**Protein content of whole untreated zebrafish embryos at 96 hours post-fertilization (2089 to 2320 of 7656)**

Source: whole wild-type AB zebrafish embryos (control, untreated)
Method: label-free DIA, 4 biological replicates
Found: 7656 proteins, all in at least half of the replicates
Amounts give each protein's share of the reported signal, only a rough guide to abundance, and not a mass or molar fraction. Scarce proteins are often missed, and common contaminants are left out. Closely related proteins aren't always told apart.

2089. cdc2 – Cell division control protein 2 [Q7T3L7] [39 ppm]
2090. cnn3 – Calponin [Q7T303] [39 ppm]
2091. im:6895552 – Prefoldin subunit 2 [Q1JPY6] [39 ppm]
2092. wu:fb96a09 – Developmentally-regulated GTP-binding protein 2 [Q6TH20] [39 ppm]
2093. wu:fl70d04 – Mitochondrial import inner membrane translocase subunit TIM44 [Q5BLH8] [39 ppm]
2094. gapvd1 – GTPase-activating protein and VPS9 domain-containing protein 1 isoform X1 [A0A8M3B237] [39 ppm]
2095. fi75f03 – Negative elongation factor A [E7FFE0] [39 ppm]
2096. zgc:100971 – Aminopeptidase B [Q6DGD8] [39 ppm]
2097. wu:fj35g11 – Sodium/potassium-transporting ATPase subunit alpha [Q4KMK4] [39 ppm]
2098. im:6908825 – Ubiquitin carboxyl-terminal hydrolase [Q504C0] [39 ppm]
2099. tgm1l1 – Protein-glutamine gamma-glutamyltransferase K [A0A2R8QKL9] [38 ppm]
2100. srp72 – Signal recognition particle subunit SRP72 [A0A8M6Z250] [38 ppm]
2101. si:ch211-222e23.1 – exo-alpha-sialidase [Q1LWP9] [38 ppm]
2102. arid1ab – AT-rich interactive domain-containing protein 1A [A0A8M9PSC1] [38 ppm]
2103. nosip – Nitric oxide synthase-interacting protein [Q5U3S7] [38 ppm]
2104. zgc:55874 – Acyl-CoA dehydrogenase family, member 8 [Q7ZYY0] [38 ppm]
2105. sfrs8 – Splicing factor SWAP [F1Q5L3] [38 ppm]
2106. Drgal1-L3 – Galectin [F8W2U6] [38 ppm]
2107. scaf8 – Protein SCAF8 isoform X1 [A0A8M1RE49] [38 ppm]
2108. zgc:56262 – Tubulin-specific chaperone A [Q7ZV25] [38 ppm]
2109. fa18f02 – Antifreeze protein type IV [Q4L216] [38 ppm]
2110. dye – Nuclear pore complex protein Nup93 [Q7ZU29] [38 ppm]
2111. rad21a – Double-strand-break repair protein rad21 homolog A [Q6TEL1] [38 ppm]
2112. si:dkey-57a22.15 – Gamma-crystallin A [B0UYP0] [38 ppm]
2113. rsf1a – Remodeling and spacing factor 1 [A0A8M1QHL2] [38 ppm]
2114. fa20b03 – Uncharacterized protein KIAA1143 homolog [F1Q4N6] [38 ppm]
2115. waca – WW domain-containing adapter protein with coiled-coil [Q7ZUK7] [38 ppm]
2116. csnk1da – Casein kinase I isoform delta-A [Q7T2E3] [38 ppm]
2117. zgc:112474 – NAD(P) dependent steroid dehydrogenase-like [Q566U2] [38 ppm]
2118. scarb1 – Scavenger receptor class B member 1 isoform X1 [A0A8M6Z8R4] [38 ppm]
2119. opn1sw2 – Opsin-1, short-wave-sensitive 2 [Q9W6A8] [38 ppm]
2120. casp3 – Caspase 3, apoptosis-related cysteine peptidase a [Q98UI8] [38 ppm]
2121. wu:fi37e08 – Pyruvate kinase [Q7SXK3] [38 ppm]
2122. wu:ft69e01 – Large ribosomal subunit protein bL19m [Q6DC47] [38 ppm]
2123. vwa8 – von Willebrand factor A domain-containing protein 8 [B0R0T1] [38 ppm]
2124. por – NADPH--cytochrome P450 reductase [Q499B1] [38 ppm]
2125. DMbeta2 – Glycoprotein M6Ab [Q6DI17] [38 ppm]
2126. im:7158446 – Inner nuclear membrane protein Man1 [Q5TZH9] [38 ppm]
2127. cops3 – COP9 signalosome complex subunit 3 [Q6P2U9] [38 ppm]
2128. fi31d06 – N(Alpha)-acetyltransferase 15, NatA auxiliary subunit b [A0A0R4I9S5] [38 ppm]
2129. zgc:123333 – Alpha-galactosidase [A0A0R4IJL2] [38 ppm]
2130. kyat3 – Kynurenine--oxoglutarate transaminase 3 [Q7T3E5] [38 ppm]
2131. nsfb – Vesicle-fusing ATPase [F1QGG3] [38 ppm]
2132. tpm4 – Tropomyosin 4a [F1R412] [38 ppm]
2133. prp2 – Prion protein 2 [Q5K4F8] [38 ppm]
2134. c5 – Complement C5 [E7FCV2] [38 ppm]
2135. eif3eb/eif3ea – Eukaryotic translation initiation factor 3 subunit E-B [Q1LUA8] [38 ppm]
2136. setd3 – Actin-histidine N-methyltransferase [Q7SXS7] [38 ppm]
2137. pp2ca1 – Protein phosphatase 1A isoform X1 [A0A8M9Q9J2] [38 ppm]
2138. dcaf7 – DDB1- and CUL4-associated factor 7 isoform X1 [A0A8M2BBB0] [38 ppm]
2139. zgc:158618 – Condensin complex subunit 2 [A1L231] [38 ppm]
2140. wu:fb30h10 – Cysteine-rich protein 2 [F1QZB0] [38 ppm]
2141. im:7148194 – RNA helicase [F1QSB8] [38 ppm]
2142. zgc:112265 – Inter-alpha-trypsin inhibitor heavy chain H4 isoform X1 [A0A8M6Z906] [37 ppm]
2143. RER1 – Protein RER1 [Q6PE45] [37 ppm]
2144. si:ch211-216l23.2 – Si:ch211-216l23.2 [A0A8M1N9Z2] [37 ppm]
2145. ptbp1 – Polypyrimidine tract-binding protein 1 [Q503D3] [37 ppm]
2146. pelp1 – Proline-, glutamic acid- and leucine-rich protein 1 [F1RE30] [37 ppm]
2147. gb:eh433777 – Plac8 onzin-related protein 1 [E7F147] [37 ppm]
2148. vimp – Selenoprotein S [Q0VFV6] [37 ppm]
2149. si:zc14a17.8 – Dehydrogenase/reductase (SDR family) member 1 [Q6GQN9] [37 ppm]
2150. camk2b1 – calcium/calmodulin-dependent protein kinase [A0A8M9Q3H8] [37 ppm]
2151. micu1 – Calcium uptake protein 1, mitochondrial [A4IG32] [37 ppm]
2152. zgc:136586 – Pentraxin family member [Q1RM11] [37 ppm]
2153. p3h3 – procollagen-proline 3-dioxygenase [F1QB32] [37 ppm]
2154. cfi – Complement factor I [A0A8M6YYY8] [37 ppm]
2155. zgc:112520 – NADH dehydrogenase [ubiquinone] iron-sulfur protein 3, mitochondrial [Q566S4] [37 ppm]
2156. zgc:154097 – RAN GTPase activating protein 1 [Q08BV5] [37 ppm]
2157. snta1 – Alpha-1-syntrophin [A0A8M1RLW3] [37 ppm]
2158. wbp11 – WW domain-binding protein 11 [Q6P0D5] [37 ppm]
2159. capn12 – Calpain-like isoform X1 [A0A8M2BLA7] [37 ppm]
2160. cdhvn – Cadherin 11, osteoblast [B3DGG4] [37 ppm]
2161. zgc:109893 – Cytochrome b-c1 complex subunit 7 [Q4VBV1] [37 ppm]
2162. pdk1 – Protein-serine/threonine kinase [E7F3U3] [37 ppm]
2163. gns – N-acetylglucosamine-6-sulfatase [A0A0R4IMG2] [37 ppm]
2164. arl3 – ADP-ribosylation factor-like protein 3 [Q1MTE5] [37 ppm]
2165. tmem214 – Transmembrane protein 214 [F1QEL0] [37 ppm]
2166. beta-snap1 – Beta-soluble NSF attachment protein [F1Q9P4] [37 ppm]
2167. zgc:65842 – Integrin-linked protein kinase [Q6PHD6] [37 ppm]
2168. setdb1b – Histone-lysine N-methyltransferase SETDB1-B [Q08BR4] [37 ppm]
2169. apom – Apolipoprotein M [A0A8M1NXE0] [37 ppm]
2170. zgc:63505 – Stomatin-like protein 2, mitochondrial [Q7SY50] [37 ppm]
2171. ik:tdsubc_1h2 – Dipeptidyl peptidase 1 [Q6P2V1] [37 ppm]
2172. si:dkey-178k16.1 – Band 4.1-like protein 1 [A0A8M3B5Y6] [37 ppm]
2173. ago2 – Protein argonaute-2 [A0A8M3AKD0] [37 ppm]
2174. wu:fb40a08 – Annexin [Q6PHG3] [37 ppm]
2175. fc04h09 – Eukaryotic translation initiation factor 4E-binding protein 1 [Q6PFS8] [37 ppm]
2176. zgc:109889 – Wiskott-Aldrich syndrome protein family member [A0A8M1P3G3] [37 ppm]
2177. dync1i2b – Cytoplasmic dynein 1 intermediate chain 2 isoform X1 [A0A8M3B334] [37 ppm]
2178. ppp4r2b – Serine/threonine-protein phosphatase 4 regulatory subunit 2-B [A1L1M4] [37 ppm]
2179. tle2a – Si:ch211-81i17.1 [B3DJR5] [37 ppm]
2180. col4a6 – Collagen alpha-6(IV) chain isoform X1 [A0A8M6Z7E0] [37 ppm]
2181. zgc:86896 – Actin-related protein 2/3 complex subunit [A9JRP8] [37 ppm]
2182. cb997 – 55 kDa erythrocyte membrane protein [Q6NWY1] [37 ppm]
2183. stac3 – SH3 and cysteine-rich domain-containing protein 3 [Q6DBR6] [37 ppm]
2184. zgc:114195 – Alanine--glyoxylate aminotransferase 2, mitochondrial [Q4V8R2] [36 ppm]
2185. ubfd1 – Ubiquitin domain-containing protein UBFD1 isoform X1 [A0A8M2BBI1] [36 ppm]
2186. capn8 – Calpain-8 [A0A8M1NYR6] [36 ppm]
2187. bop1 – Ribosome biogenesis protein bop1 [A0JMQ0] [36 ppm]
2188. si:ch211-125o16.4 – Neuroblast differentiation-associated protein AHNAK isoform X1 [A0A8M2B557] [36 ppm]
2189. LOC100537556 – RNA-binding protein Musashi homolog 1-like [A0A8M1RIM1] [36 ppm]
2190. IQGAP1 – IQGAP1 protein [A0A0F7C9F3] [36 ppm]
2191. zgc:193570 – RNA binding motif protein 12 [Q6XLI5] [36 ppm]
2192. SMC2L1 – Structural maintenance of chromosomes protein [B8A5K9] [36 ppm]
2193. ankrd28b – Ankyrin repeat domain 28b [E9QBZ2] [36 ppm]
2194. nit2 – Omega-amidase NIT2 [Q4VBV9] [36 ppm]
2195. wu:fd55e12 – D-arabinitol 2-dehydrogenase [ribulose-forming] [Q5BLE6] [36 ppm]
2196. lama1 – Laminin alpha 1 [Q45H72] [36 ppm]
2197. enoph1 – Enolase-phosphatase E1 [Q6GMI7] [36 ppm]
2198. opn1lw2 – Red-sensitive opsin-2 [Q8AYN0] [36 ppm]
2199. tfr1b – Transferrin receptor protein 1 [Q32PQ5] [36 ppm]
2200. ps1d – Nucleolar protein of 40 kDa [F1QI96] [36 ppm]
2201. zgc:73153 – Guanine nucleotide-binding protein (G protein), alpha-activating activity polypeptide O, b [Q6P967] [36 ppm]
2202. wu:fb95e10 – Mucin-5AC [A0A8N7UTE4] [36 ppm]
2203. MDS026 – Serine/threonine-protein phosphatase 2A 55 kDa regulatory subunit B [A2BG80] [36 ppm]
2204. sec11 – Signal peptidase complex catalytic subunit SEC11 [Q6DGR3] [36 ppm]
2205. LOC100333907 – Chloride intracellular channel protein [A0A8M3B377] [36 ppm]
2206. cb454 – Junctophilin [A4QNV2] [36 ppm]
2207. phrf1 – PHD and RING finger domain-containing protein 1 isoform X1 [A0A8M2BA76] [36 ppm]
2208. fa04c03 – propionate--CoA ligase [F1QAA7] [36 ppm]
2209. sacm1la – Phosphatidylinositol-3-phosphatase SAC1-A [A4VCH0] [36 ppm]
2210. armc6 – Armadillo repeat-containing protein 6 [A0A8M3AQJ2] [36 ppm]
2211. wu:fb13c01 – Bleomycin hydrolase [Q7SXJ5] [36 ppm]
2212. hrpt2 – Cell division cycle 73, Paf1/RNA polymerase II complex component, homolog (S. cerevisiae) [X1WHN7] [36 ppm]
2213. macf1a – Microtubule-actin cross-linking factor 1 isoform X1 [A0A8M6YUK6] [36 ppm]
2214. zgc:64070 – Sorcin [F1R4I7] [36 ppm]
2215. muc5.1 – Mucin 5.1, oligomeric mucus/gel-forming [X1WBL9] [36 ppm]
2216. im:7137515 – E3 ubiquitin-protein ligase RBX1 [A4FUL3] [36 ppm]
2217. rps6ka3b – Ribosomal protein S6 kinase [A0A8M3AP68] [36 ppm]
2218. bphl – Biphenyl hydrolase like [A0A0G2KLD8] [36 ppm]
2219. emc10 – ER membrane protein complex subunit 10 [A7E2M3] [36 ppm]
2220. plcd1b – Phosphoinositide phospholipase C [A0A8M2BAJ8] [36 ppm]
2221. upf1 – Regulator of nonsense transcripts 1 [F1RCY6] [36 ppm]
2222. zgc:158614 – Apoptosis-inducing factor mitochondria-associated 4 [A0A8M2B3R9] [36 ppm]
2223. myo5aa – Unconventional myosin-Va isoform X11 [A0A8M9PPQ8] [36 ppm]
2224. si:ch211-85e10.6 – 28S ribosomal protein S18c, mitochondrial [A4FVK9] [36 ppm]
2225. pdcd6ip – Programmed cell death 6-interacting protein isoform X1 [A0A8M2B6D5] [36 ppm]
2226. zgc:158312 – Mannosyl-oligosaccharide glucosidase [A1L1S8] [36 ppm]
2227. bcl7a – B-cell CLL/lymphoma 7 protein family member A [Q5XFY4] [36 ppm]
2228. cb241 – Glycerol-3-phosphate phosphatase [F1QGU0] [36 ppm]
2229. clasp2 – CLIP-associating protein 2 [Q6NYW6] [36 ppm]
2230. dctn2 – Dynactin subunit 2 [Q7T3H1] [36 ppm]
2231. im:6895749 – Crystallin, lambda 1 [Q0V973] [36 ppm]
2232. cyp2aa3v1 – Cytochrome P450, family 2, subfamily AA, polypeptide 3 [B3DJ50] [36 ppm]
2233. ncbp3 – Nuclear cap-binding protein subunit 3 [Q803E1] [36 ppm]
2234. glod5 – Glyoxalase domain-containing protein 5 [Q502D1] [36 ppm]
2235. zgc:56518 – Microsomal glutathione S-transferase 3 [Q7ZUH8] [36 ppm]
2236. s100w – S100 calcium-binding protein W [A0A0R4IVA0] [36 ppm]
2237. p4ha2 – procollagen-proline 4-dioxygenase [A0A8M2BL82] [36 ppm]
2238. zgc:171776 – Uncharacterized protein LOC571939 precursor [A7MBZ3] [36 ppm]
2239. uox – Uricase [Q6DG85] [36 ppm]
2240. zgc:64030 – Replication factor C subunit 4 [Q6DRF4] [36 ppm]
2241. zgc:65981 – phenylalanine 4-monooxygenase [Q6PHI7] [36 ppm]
2242. RTCD1 – RNA 3'-terminal-phosphate cyclase (ATP) [Q7ZUX5] [35 ppm]
2243. tmem4 – Canopy 2 [Q0V965] [35 ppm]
2244. zgc:153358 – Transcription factor A, mitochondrial [Q08BL2] [35 ppm]
2245. fb10a06 – Acat2 protein [Q7ZU18] [35 ppm]
2246. vps4b – vesicle-fusing ATPase [A0A8M3AZR5] [35 ppm]
2247. lrrc59 – Leucine-rich repeat-containing protein 59 [Q6NWG1] [35 ppm]
2248. arcn1 – Coatomer subunit delta [Q7ZW27] [35 ppm]
2249. akap9 – A-kinase anchor protein 9 [A0A8M9PS32] [35 ppm]
2250. caprin – Cell cycle-associated protein 1a [E7FDQ5] [35 ppm]
2251. sec22bb – Vesicle-trafficking protein SEC22b-B [Q7SXP0] [35 ppm]
2252. wu:fe48a10 – Abl interactor 1 isoform X1 [A0A286YAJ7] [35 ppm]
2253. zmp:0000000760 – Collagen alpha-1(XXII) chain-like [E7EXE7] [35 ppm]
2254. admr – Adrenomedullin receptor [Q535D9] [35 ppm]
2255. zgc:103752 – peptidylprolyl isomerase [Q642J1] [35 ppm]
2256. zgc:92718 – SEC63-like (S. cerevisiae) [Q6DGY6] [35 ppm]
2257. zgc:113232 – Uncharacterized protein LOC541546 isoform 1 precursor [Q58EP8] [35 ppm]
2258. ubr4 – E3 ubiquitin-protein ligase UBR4 isoform X1 [A0A8M6YVB9] [35 ppm]
2259. wdr57 – Small nuclear ribonucleoprotein 40 (U5) [Q7ZTY9] [35 ppm]
2260. emc7 – Endoplasmic reticulum membrane protein complex subunit 7 [Q5TYV0] [35 ppm]
2261. si:ch211-183d21.1 – Si:ch211-183d21.1 [E9QDR6] [35 ppm]
2262. zgc:100841 – YEATS domain-containing 4 [Q6DGB4] [35 ppm]
2263. otomp – Otolith matrix protein 1 [Q0VIL3] [35 ppm]
2264. wu:fd02b03 – Twinfilin, actin-binding protein, homolog 1a [Q6PEI5] [35 ppm]
2265. tpd52 – Tumor protein D52 isoform X1 [A0A8M2B6H9] [35 ppm]
2266. Ugt1b1 – UDP-glucuronosyltransferase [D3XD60] [35 ppm]
2267. rad23a – UV excision repair protein RAD23 [Q6AXI3] [35 ppm]
2268. tln2a – Talin-2 isoform X1 [A0A8M6Z7P4] [35 ppm]
2269. zgc:100994 – CB1 cannabinoid receptor-interacting protein 1 [Q6DBX3] [35 ppm]
2270. wu:fi04d10 – Serine protease 16 [F1Q7G9] [35 ppm]
2271. git1 – ARF GTPase-activating protein GIT1 isoform X1 [A0A0R4IPR8] [35 ppm]
2272. fa13h09 – 39S ribosomal protein L39, mitochondrial [Q7T3F9] [35 ppm]
2273. birc6 – Baculoviral IAP repeat-containing protein 6 isoform X9 [A0A8M9Q2B0] [35 ppm]
2274. ahcyl2 – Adenosylhomocysteinase [Q6PC06] [35 ppm]
2275. seh1l – Nucleoporin SEH1 [Q6TGU2] [35 ppm]
2276. zgc:86939 – Parvalbumin [Q804W0] [35 ppm]
2277. cb712 – Sodium/potassium-transporting ATPase subunit beta [Q90Z34] [35 ppm]
2278. tagln3b – Mycophenolic acid acyl-glucuronide esterase, mitochondrial [E7F9Y7] [35 ppm]
2279. ocmb – Parvalbumin [Q800A1] [35 ppm]
2280. mt-nd6 – NADH-ubiquinone oxidoreductase chain 6 [Q9MIX9] [35 ppm]
2281. wu:fi75f05 – Forkhead box K1 [Q7SYM1] [35 ppm]
2282. chd8 – Chromodomain-helicase-DNA-binding protein 8 [B0R0I6] [35 ppm]
2283. LOC110438318 – Uncharacterized protein LOC110438318 [A0A8M9PG35] [35 ppm]
2284. zgc:56677 – Serine-threonine kinase receptor-associated protein [Q7ZW92] [35 ppm]
2285. ppm1aa – Protein phosphatase 1A isoform X1 [A0A8M9Q9J2] [35 ppm]
2286. vps13a – Vacuolar protein sorting-associated protein 13A isoform X1 [A0A8M2BET3] [35 ppm]
2287. rimklb – Beta-citrylglutamate synthase B [Q66HZ2] [35 ppm]
2288. zgc:55733 – Heterogeneous nuclear ribonucleoproteins C1/C2 isoform X1 [A0A8M9QBR5] [35 ppm]
2289. fam162b – Protein FAM162B [A3KP48] [35 ppm]
2290. wu:fe48e09 – Secretory carrier-associated membrane protein [Q7ZV08] [35 ppm]
2291. wasl – Wiskott-Aldrich syndrome, like [Q6NYX7] [35 ppm]
2292. cb12 – Polyadenylate-binding protein [Q7T3G5] [35 ppm]
2293. zgc:92655 – Large ribosomal subunit protein mL43 [Q6DH43] [35 ppm]
2294. dgka – Diacylglycerol kinase [A0A2R8Q6S0] [35 ppm]
2295. zgc:111833 – Galectin [Q6TLH6] [34 ppm]
2296. fb26e10 – DR1-associated protein 1 (negative cofactor 2 alpha) [F1R8S0] [34 ppm]
2297. sb:cb657 – SRA stem-loop-interacting RNA-binding protein [X1WCD3] [34 ppm]
2298. LOC108179061 – Inner centromere protein A-like isoform X1 [F1QLZ5] [34 ppm]
2299. syt1 – Synaptotagmin [Q5TZ27] [34 ppm]
2300. wu:fc21g02 – Wu:fc21g02 isoform X1 [A0A8M2B733] [34 ppm]
2301. trip12 – E3 ubiquitin-protein ligase TRIP12 [F1RCR6] [34 ppm]
2302. atg3 – Ubiquitin-like-conjugating enzyme ATG3 [Q6PFS7] [34 ppm]
2303. fb98b07 – U3 small nucleolar ribonucleoprotein protein MPP10 [E7F5L8] [34 ppm]
2304. pin4 – Peptidyl-prolyl cis-trans isomerase NIMA-interacting 4 [Q503Y7] [34 ppm]
2305. atrx – DNA helicase [A0A8M9QKH6] [34 ppm]
2306. zgc:92840 – Protein transport protein Sec61 subunit gamma [F2Z4R1] [34 ppm]
2307. chmp5 – Charged multivesicular body protein 5 [Q7T339] [34 ppm]
2308. c7a – Complement component C7 isoform X1 [A0A8N7UT40] [34 ppm]
2309. zgc:56315 – Programmed cell death 5 [Q7ZUZ4] [34 ppm]
2310. sco1 – Protein SCO1 homolog, mitochondrial [E7FD19] [34 ppm]
2311. sf3b14 – Splicing factor 3B [Q6IQM0] [34 ppm]
2312. zgc:171668 – Si:ch211-226h8.14 protein [A7YY09] [34 ppm]
2313. nhlrc2 – NHL repeat-containing protein 2 [A0A8M3BE96] [34 ppm]
2314. zgc:103652 – Coatomer subunit epsilon [Q5U3E8] [34 ppm]
2315. zgc:55740 – ATP-binding cassette sub-family D member 3 [Q803I6] [34 ppm]
2316. scarb2 – Lysosome membrane protein 2 [Q8JGR8] [34 ppm]
2317. cnot1 – CCR4-NOT transcription complex subunit 1 [A1A5H6] [34 ppm]
2318. im:6905414 – Microsomal glutathione S-transferase 3b [A1A5Y1] [34 ppm]
2319. si:dkey-97o5.5 – Nucleoprotein TPR [Q5RI09] [34 ppm]
2320. si:ch211-133l11.4 – Essential MCU regulator, mitochondrial [A0A0J9YJ98] [34 ppm]